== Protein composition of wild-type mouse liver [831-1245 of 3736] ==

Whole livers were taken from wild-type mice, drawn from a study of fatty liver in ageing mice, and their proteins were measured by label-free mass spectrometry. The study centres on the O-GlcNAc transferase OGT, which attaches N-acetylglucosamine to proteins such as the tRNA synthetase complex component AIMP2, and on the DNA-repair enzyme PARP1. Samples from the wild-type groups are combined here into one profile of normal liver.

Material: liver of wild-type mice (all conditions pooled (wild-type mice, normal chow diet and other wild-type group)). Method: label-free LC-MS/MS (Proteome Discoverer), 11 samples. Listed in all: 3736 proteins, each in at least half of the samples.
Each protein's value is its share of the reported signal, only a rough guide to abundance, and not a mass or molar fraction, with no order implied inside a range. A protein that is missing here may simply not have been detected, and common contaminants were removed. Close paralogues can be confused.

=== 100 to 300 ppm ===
* A1cf APOBEC1 complementation factor
* Akr1e2 1,5-anhydro-D-fructose reductase
* Bbox1 Gamma-butyrobetaine dioxygenase
* Cap1 Adenylyl cyclase-associated protein 1
* Caprin1 Caprin-1
* Cisd1 CDGSH iron-sulfur domain-containing protein 1
* Cp Ceruloplasmin
* Ctsb Cathepsin B
* Ddx1 ATP-dependent RNA helicase DDX1
* Echdc1 Ethylmalonyl-CoA decarboxylase
* Fkbp4 Peptidyl-prolyl cis-trans isomerase FKBP4
* G3bp1 MKIAA4115 protein
* Gamt Guanidinoacetate N-methyltransferase
* Gars1 Glycine--tRNA ligase
* Gclm Aldo_ket_red domain-containing protein
* Hbb-b2 Beta-2-globin
* Hnrnpc Heterogeneous nuclear ribonucleoproteins C1/C2
* Hnrnpd Heterogeneous nuclear ribonucleoprotein D0
* Iars2 Isoleucine--tRNA ligase, mitochondrial
* Idh3b Isocitrate dehydrogenase
* Mars1 Methionine-tRNA synthetase 1
* Mtch2 Mitochondrial carrier homolog 2
* Myo1b Unconventional myosin-Ib
* Ndufb10 NADH dehydrogenase [ubiquinone] 1 beta subcomplex subunit 10
* Ndufb8 NADH dehydrogenase [ubiquinone] 1 beta subcomplex subunit 8, mitochondrial
* Nit1 Deaminated glutathione amidase
* Ppid Peptidyl-prolyl cis-trans isomerase D
* Prodh2 Hydroxyproline dehydrogenase
* Psmd13 26S proteasome non-ATPase regulatory subunit 13
* Rab7 Ras-related protein Rab-7a
* Rdh11 Retinol dehydrogenase 11
* Rpl32 Large ribosomal subunit protein eL32
* Septin2 Septin-2
* Tdo2 Tryptophan 2,3-dioxygenase
* Timm44 Mitochondrial import inner membrane translocase subunit TIM44
* Tmed10 Transmembrane emp24 domain-containing protein 10
* Tpr Nucleoprotein TPR
* Tubb2a Tubulin beta-2A chain
* Txn Thioredoxin
* Txnl1 Thioredoxin-like protein 1
* Ugt1a6b UDP-glucuronosyltransferase
* Uso1 General vesicular transport factor p115
* Utrn Utrophin
* Vdac2 Voltage-dependent anion-selective channel protein 2

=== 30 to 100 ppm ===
* Aacs Acetoacetyl-CoA synthetase
* Abcb4 Phosphatidylcholine translocator ABCB4
* Abcb7 Iron-sulfur clusters transporter ABCB7, mitochondrial
* Abcc6 ATP-binding cassette sub-family C member 6
* Abce1 Abce1 protein
* Acacb Acetyl-CoA carboxylase 2
* Acot12 Acetyl-coenzyme A thioesterase
* Acp6 Lysophosphatidic acid phosphatase type 6
* Acsf3 Malonate--CoA ligase ACSF3, mitochondrial
* Acsm3 Acyl-coenzyme A synthetase ACSM3, mitochondrial
* Actr1b Beta-centractin
* Adi1 Acireductone dioxygenase
* Afg3l2 AAA domain-containing protein
* Ahsa1 Activator of 90 kDa heat shock protein ATPase homolog 1
* Ahsg Uncharacterized protein
* Aimp1 tRNA-binding domain-containing protein
* Akr1b3 Aldo_ket_red domain-containing protein
* Akr1c12 Aldo-keto reductase a
* Alcam CD166 antigen
* Anxa11 Annexin A11
* Aox1 Aldehyde oxidase 1
* Ap1b1 AP complex subunit beta
* Ap2m1 Adaptor protein complex AP-2, mu1
* Apmap Adipocyte plasma membrane-associated protein
* Apoa4 Apolipoprotein A-IV
* Apool MICOS complex subunit Mic27
* Arf3 ADP-ribosylation factor 3
* Arpc1b Actin-related protein 2/3 complex subunit 1B
* Arpc2 Actin-related protein 2/3 complex subunit 2
* Arpc3 Actin-related protein 2/3 complex subunit 3
* Arpc4 Actin-related protein 2/3 complex subunit 4
* As3mt Arsenite methyltransferase
* Asph Aspartyl/asparaginyl beta-hydroxylase
* Atl2 Atlastin-2
* Atl3 Atlastin-3
* Atp13a1 Endoplasmic reticulum transmembrane helix translocase
* Atp1b1 Sodium/potassium-transporting ATPase subunit beta
* Atp5f1e ATP synthase F(1) complex subunit epsilon, mitochondrial
* Atp6v1b2 V-type proton ATPase subunit B, brain isoform
* Auh Methylglutaconyl-CoA hydratase, mitochondrial
* Btf3 Transcription factor BTF3
* Bzw1 Basic leucine zipper and W2 domain-containing protein 1
* C1qbp Complement component 1 Q subcomponent-binding protein, mitochondrial
* Ca5a Carbonic anhydrase 5A, mitochondrial
* Cad CAD protein
* Calu Calumenin
* Capn2 Calpain-2 catalytic subunit
* Cars1 Cysteine--tRNA ligase, cytoplasmic
* Cbr4 3-oxoacyl-[acyl-carrier-protein] reductase
* Ccdc47 PAT complex subunit CCDC47
* Cdc37 Hsp90 co-chaperone Cdc37
* Cdc42 Cell division control protein 42 homolog
* Cdh2 Uncharacterized protein
* Cers2 Ceramide synthase 2
* Ces2g Carboxylic ester hydrolase
* Cfh Complement factor H
* Cfl2 ADF-H domain-containing protein
* Chil3 Chitinase-like protein 3
* Chmp2a Charged multivesicular body protein 2a
* Clic4 Chloride intracellular channel protein 4
* Clta Clathrin light chain
* Cltb Clathrin light chain
* Cnn3 Calponin-3
* Cnpy2 Protein canopy homolog 2
* Cobll1 Cordon-bleu protein-like 1
* Col6a3 Collagen, type VI, alpha 3
* Coq6 Ubiquinone biosynthesis monooxygenase COQ6, mitochondrial
* Coro1b Coronin-1B
* Cotl1 Cotl1 protein
* Cox6b1 Cytochrome c oxidase subunit 6B1
* Cox7a2 Cytochrome c oxidase subunit 7A2, mitochondrial
* Cpne3 Copine-3
* Cpq Carboxypeptidase Q
* Creg1 Protein CREG1
* Crip2 Cysteine-rich protein 2
* Csde1 Uncharacterized protein
* Cse1l Exportin-2
* Ctsa Carboxypeptidase
* Ctsh Pro-cathepsin H
* Cyp3a25 Cytochrome P450 3A25
* Cyp4v3 Cytochrome P450 4V2
* Cyp51a1 Lanosterol 14-alpha demethylase
* Dctn1 Dynactin subunit 1
* Ddc Uncharacterized protein
* Ddx3x Ddx3x protein
* Ddx41 Uncharacterized protein
* Dera Deoxyribose-phosphate aldolase
* Des IF rod domain-containing protein
* Dglucy D-glutamate cyclase, mitochondrial
* Dhx15 ATP-dependent RNA helicase DHX15
* Dnaja1 DnaJ homolog subfamily A member 1
* Dnaja3 DnaJ homolog subfamily A member 3, mitochondrial
* Dnajb11 DnaJ homolog subfamily B member 11
* Dnajc3 DnaJ homolog subfamily C member 3
* Dnm1l Dynamin-1-like protein
* Dnm2 Dynamin-2
* Dpysl2 Dihydropyrimidinase-related protein 2
* Dsp Desmoplakin
* Dstn Destrin
* Ebp 3-beta-hydroxysteroid-Delta(8),Delta(7)-isomerase
* Efhd2 EF-hand domain-containing protein D2
* Ehd1 EH-domain containing 1
* Eif2a Eukaryotic translation initiation factor 2A
* Eif2s2 Eukaryotic translation initiation factor 2 subunit 2
* Eif2s3x Tr-type G domain-containing protein
* Eif3e Eukaryotic translation initiation factor 3 subunit E
* Eif3f Eukaryotic translation initiation factor 3 subunit F
* Eif3g Eukaryotic translation initiation factor 3 subunit G
* Eif3h Eukaryotic translation initiation factor 3 subunit H
* Eif3i Eukaryotic translation initiation factor 3 subunit I
* Eif3j Eif3j protein
* Eif4a2 Eukaryotic initiation factor 4A-II
* Eif4b RRM domain-containing protein
* Eif4g2 Eukaryotic translation initiation factor 4, gamma 2
* Eif4h RRM domain-containing protein
* Eif5 W2 domain-containing protein
* Elavl1 ELAV-like protein
* Emc1 C230096C10Rik protein
* Endog Endonuclease G, mitochondrial
* Enpep Aminopeptidase
* Erap1 Endoplasmic reticulum aminopeptidase 1
* Erp29 Endoplasmic reticulum resident protein 29
* Ethe1 Persulfide dioxygenase ETHE1, mitochondrial
* Etnppl Ethanolamine-phosphate phospho-lyase
* Fabp2 Fatty acid-binding protein, intestinal
* Fabp5 Fatty acid binding protein 5, epidermal
* FAM120A Constitutive coactivator of PPAR-gamma-like protein 1
* Fam162a Protein FAM162A
* Fau 40S ribosomal protein S30
* Fbl Uncharacterized protein
* Fdxr NADPH:adrenodoxin oxidoreductase, mitochondrial
* Fermt2 Uncharacterized protein
* Fggy FGGY carbohydrate kinase domain-containing protein
* Fkbp2 Peptidyl-prolyl cis-trans isomerase FKBP2
* Flot2 Flotillin-2
* Gaa Lysosomal alpha-glucosidase
* Gale UDP-glucose 4-epimerase
* Gba1 Lysosomal acid glucosylceramidase
* Gda Guanine deaminase
* Gdi1 Rab GDP dissociation inhibitor alpha
* Gfm1 Elongation factor G, mitochondrial
* Ggcx Gamma-glutamyl carboxylase
* Glrx3 Glutaredoxin-3
* Gmps Guanine monphosphate synthetase
* Gne Bifunctional UDP-N-acetylglucosamine 2-epimerase/N-acetylmannosamine kinase
* Golga4 Golgin subfamily A member 4
* Gphn Molybdopterin molybdenumtransferase
* Gspt1 Eukaryotic peptide chain release factor GTP-binding subunit ERF3A
* Gstm6 Glutathione S-transferase Mu 6
* Gstm7 Glutathione S-transferase Mu 7
* Gusb Beta-glucuronidase
* H1-2 Histone H1.2
* Hacd3 Very-long-chain (3R)-3-hydroxyacyl-CoA dehydratase 3
* Hars Histidine--tRNA ligase, cytoplasmic
* Hdhd3 Haloacid dehalogenase-like hydrolase domain-containing protein 3
* Hebp1 Heme-binding protein 1
* Hist2h2aa1 Histone H2A type 2-A
* Hnrnpa1 Uncharacterized protein
* Hnrnph2 Heterogeneous nuclear ribonucleoprotein H2
* Hp1bp3 Heterochromatin protein 1-binding protein 3
* Hprt1 Hypoxanthine-guanine phosphoribosyltransferase
* Hspg2 Basement membrane-specific heparan sulfate proteoglycan core protein
* Hsph1 Heat shock protein 105 kDa
* Hykk Hydroxylysine kinase
* Ido2 Indoleamine 2,3-dioxygenase 2
* Isoc1 Isochorismatase domain-containing protein 1
* Isoc2a Isochorismatase domain-containing protein 2A
* Itgb1 Integrin beta-1
* Itih2 Inter-alpha-trypsin inhibitor heavy chain H2
* Iyd Iodotyrosine deiodinase 1
* Jup Junction plakoglobin
* Kif5b Kinesin-1 heavy chain
* Kng1 Kininogen-1
* Krt19 Keratin, type I cytoskeletal 19
* L2hgdh L-2-hydroxyglutarate dehydrogenase, mitochondrial
* Lactb Lactamase, beta
* Lgmn Legumain
* Lima1 LIM domain and actin-binding protein 1
* Lipa Lipase
* Lman2 Vesicular integral-membrane protein VIP36
* Lmnb1 Lamin-B1
* Lonp2 Lon protease homolog 2, peroxisomal
* Lrpap1 Low density lipoprotein receptor-related protein associated protein 1
* Lypla1 Acyl-protein thioesterase 1
* Macf1 Microtubule-actin cross-linking factor 1
* Macroh2a1 Core histone macro-H2A.1
* Man2a1 Alpha-mannosidase 2
* Manf Armet protein
* Map2k1 Mitogen activated protein kinase kinase 1
* Map4 Microtubule-associated protein 4
* Mecr Enoyl-[acyl-carrier-protein] reductase, mitochondrial
* Mettl7a1 Methyltransferase-like 7A1
* Mia2 Melanoma inhibitory activity protein 2
* Mlycd Malonyl-CoA decarboxylase, mitochondrial
* Mocs1 Molybdenum cofactor biosynthesis protein 1
* Mpc1 Mitochondrial pyruvate carrier 1
* Mpc2 Mitochondrial pyruvate carrier 2
* Mri1 Methylthioribose-1-phosphate isomerase
* Mtdh Protein LYRIC
* Mtfr1l Mitochondrial fission regulator 1-like
* Mup3 Major urinary protein 25
* Myg1 MYG1 exonuclease
* Myl12a Myosin, light chain 12A, regulatory, non-sarcomeric
* Myl6 Myosin light polypeptide 6
* Myo18a Unconventional myosin-XVIIIa
* Myo1c Unconventional myosin-Ic
* Naca Nascent polypeptide-associated complex subunit alpha, muscle-specific form
* Nars1 Asparagine--tRNA ligase, cytoplasmic
* Nat8f1 N-acetyltransferase 8 (GCN5-related) family member 1
* Naxd ATP-dependent (S)-NAD(P)H-hydrate dehydratase
* Naxe NAD(P)H-hydrate epimerase
* Ncln BOS complex subunit NCLN
* Ndufa2 NADH dehydrogenase [ubiquinone] 1 alpha subcomplex subunit 2
* Ndufa6 NADH dehydrogenase [ubiquinone] 1 alpha subcomplex subunit 6
* Ndufa7 NADH dehydrogenase [ubiquinone] 1 alpha subcomplex subunit 7
* Ndufb3 Uncharacterized protein
* Ndufb5 Uncharacterized protein
* Ndufb9 NADH dehydrogenase [ubiquinone] 1 beta subcomplex subunit 9
* Ndufc2 NADH dehydrogenase [ubiquinone] 1 subunit C2
* Ndufs4 NADH dehydrogenase [ubiquinone] iron-sulfur protein 4, mitochondrial
* Ndufs6 NADH dehydrogenase [ubiquinone] iron-sulfur protein 6, mitochondrial
* Ndufs7 NADH dehydrogenase [ubiquinone] iron-sulfur protein 7, mitochondrial
* Nfs1 Cysteine desulfurase
* Nipsnap3b Protein NipSnap homolog 3B
* Nme1 Nucleoside diphosphate kinase
* Nomo1 BOS complex subunit NOMO1
* Nop56 Nucleolar protein 56
* Npepps Puromycin-sensitive aminopeptidase
* Nsdhl NAD(P)-dependent steroid dehydrogenase-like protein
* Nudc Nuclear migration protein nudC
* Nudt12 NAD-capped RNA hydrolase NUDT12
* Numa1 Nuclear mitotic apparatus protein 1
* Pabpc4 Polyadenylate-binding protein
* Paics Bifunctional phosphoribosylaminoimidazole carboxylase/phosphoribosylaminoimidazole succinocarboxamide synthetase
* Pcbp2 Poly(rC)-binding protein 2
* Pcyox1 Prenylcysteine oxidase 1
* Pdhx Pyruvate dehydrogenase protein X component, mitochondrial
* Pex1 Peroxisomal ATPase PEX1
* Phyhd1 Phytanoyl-CoA dioxygenase domain-containing protein 1
* Pigr Polymeric immunoglobulin receptor
* Pitrm1 Presequence protease, mitochondrial
* Plg Plasminogen
* Plin3 Perilipin-3
* Pmpca Mitochondrial-processing peptidase subunit alpha
* Ppp1r7 Protein phosphatase 1 regulatory subunit 7
* Ppt1 Palmitoyl-protein thioesterase
* Prdx4 Peroxiredoxin-4
* Preb Prolactin regulatory element-binding protein
* Prep Uncharacterized protein
* Prkar2a cAMP-dependent protein kinase type II-alpha regulatory subunit
* Prpf8 Pre-mRNA-processing-splicing factor 8
* Prps1l3 Phosphoribosyl pyrophosphate synthetase 1-like 3
* Psma6 Proteasome subunit alpha type-6
* Psmb2 Proteasome subunit beta type-2
* Psmb5 Proteasome subunit beta type-5
* Psmb6 Proteasome subunit beta type-6
* Psmb8 Proteasome subunit beta type-8
* Psmd12 26S proteasome non-ATPase regulatory subunit 12
* Psmd14 26S proteasome non-ATPase regulatory subunit 14
* Psmd4 26S proteasome non-ATPase regulatory subunit 4
* Psmd8 26S proteasome non-ATPase regulatory subunit 8
* Psmd9 26S proteasome non-ATPase regulatory subunit 9
* Ptgr2 Prostaglandin reductase 2
* Ptgr3 Prostaglandin reductase-3
* Ptms Ptms protein
* Ptpmt1 TYR_PHOSPHATASE_2 domain-containing protein
* Ptpn6 Tyrosine-protein phosphatase non-receptor type 6
* Ptrh2 Peptidyl-tRNA hydrolase 2, mitochondrial
* Pycr3 Pyrroline-5-carboxylate reductase 3
* Rab10 small monomeric GTPase
* Rab2a Ras-related protein Rab-2A
* Rab5c Ras-related protein Rab-5C
* Rac1 Uncharacterized protein
* Ranbp1 Ran-specific GTPase-activating protein
* Rap1a Ras-related protein Rap-1A
* Rbmx RNA-binding motif protein, X chromosome
* Rhoa Transforming protein RhoA
* Rmdn1 Regulator of microtubule dynamics protein 1
* Rnpep Aminopeptidase B
* Rock1 Rho-associated protein kinase 1
* Rpl15 Ribosomal protein L15
* Rpl22 Ribosomal protein L22
* Rpl23 Large ribosomal subunit protein uL14
* Rpl34 Large ribosomal subunit protein eL34
* Rpl35a Ribosomal protein L35A
* Rpl38 Large ribosomal subunit protein eL38
* Rpl9 Ribosomal protein L9
* Rplp1 Ribosomal protein, large, P1
* Rps15a Small ribosomal subunit protein uS8
* Rps21 Small ribosomal subunit protein eS21
* Rps23 Ribosomal protein S23
* Rps24 40S ribosomal protein S24
* Rps27l Small ribosomal subunit protein eS27-like
* Rps28 40S ribosomal protein S28
* Rtraf RNA transcription, translation and transport factor protein
* Samhd1 Deoxynucleoside triphosphate triphosphohydrolase SAMHD1
* Samm50 Sorting and assembly machinery component 50 homolog
* Sar1a Uncharacterized protein
* Sars AA_TRNA_LIGASE_II domain-containing protein
* Scarb2 Lysosome membrane protein 2
* Scpep1 Carboxypeptidase
* Scrn2 Secernin-2
* Scrn3 Secernin-3
* Sec22b Vesicle-trafficking protein SEC22b
* Sec24c Sec24-related gene family, member C (S. cerevisiae)
* Sec63 Translocation protein SEC63 homolog
* Septin7 Septin-7
* Septin9 Septin-9
* Serpina1b Alpha-1-antitrypsin 1-2
* Serpinb1a Leukocyte elastase inhibitor A
* Set Protein SET
* Sf3b1 Splicing factor 3B subunit 1
* Sf3b2 Splicing factor 3B subunit 2
* Sf3b3 Splicing factor 3b, subunit 3
* Slc10a1 Hepatic sodium/bile acid cotransporter
* Slc25a11 Uncharacterized protein
* Slc35a3 UDP-N-acetylglucosamine transporter
* Slc38a3 Sodium-coupled neutral amino acid transporter 3
* Slc4a1 Anion exchange protein
* Slco1a1 Solute carrier organic anion transporter family member 1A1
* Smc1a Structural maintenance of chromosomes protein 1A
* Smc3 Structural maintenance of chromosomes protein 3
* Snrnp200 U5 small nuclear ribonucleoprotein 200 kDa helicase
* Snrpa U1 small nuclear ribonucleoprotein A
* Sntb1 Beta-1-syntrophin
* Snx3 Sorting nexin-3
* Snx5 Sorting nexin
* Spcs2 Signal peptidase complex subunit 2
* Sri Sorcin
* Srp54 Signal recognition particle subunit SRP54
* Srp68 Signal recognition particle subunit SRP68
* Srp72 Signal recognition particle subunit SRP72
* Srprb Signal recognition particle receptor subunit beta
* Srsf2 RRM domain-containing protein
* Srsf3 Serine/arginine-rich splicing factor 3
* Srsf7 Serine/arginine-rich splicing factor 7
* Ssb Lupus La protein homolog
* Stat3 Signal transducer and activator of transcription 3
* Stbd1 Starch-binding domain-containing protein 1
* Steap4 Metalloreductase STEAP4
* Stoml2 Stomatin-like protein 2, mitochondrial
* Surf4 Surfeit locus protein 4
* Syncrip Heterogeneous nuclear ribonucleoprotein Q
* Tagln2 Transgelin-2
* Tapbp Ig-like domain-containing protein
* Tardbp Uncharacterized protein
* Tars3 Threonine--tRNA ligase 2, cytoplasmic
* Tfam Transcription factor A, mitochondrial
* Tfg TFG protein
* Thnsl2 Threonine synthase-like 2
* Tjp1 Tight junction protein 1
* Tln2 Talin-2
* Tmem30a Cell cycle control protein 50A
* Tmod3 Tropomodulin-3
* Tpmt Thiopurine S-methyltransferase
* Trim28 Tripartite motif-containing 28
* Twf1 Twinfilin-1
* Txnrd2 Thioredoxin reductase 2, mitochondrial
* Ube2n Ubiquitin-conjugating enzyme E2 N
* Ubqln1 Ubiquilin-1
* Ubr4 E3 ubiquitin-protein ligase UBR4
* Uchl3 Ubiquitin carboxyl-terminal hydrolase isozyme L3
* Ugt2b35 UDP-glucuronosyltransferase
* Upf1 Regulator of nonsense transcripts 1
* Urad Parahox cluster neighbor
* Urah 5-hydroxyisourate hydrolase
* Vat1 Vat1 protein
* Vps13c Intermembrane lipid transfer protein VPS13C
* Vps35 Vacuolar protein sorting-associated protein 35
* Vwa5a von Willebrand factor A domain-containing protein 5A
* Yars1 Tyrosine--tRNA ligase, cytoplasmic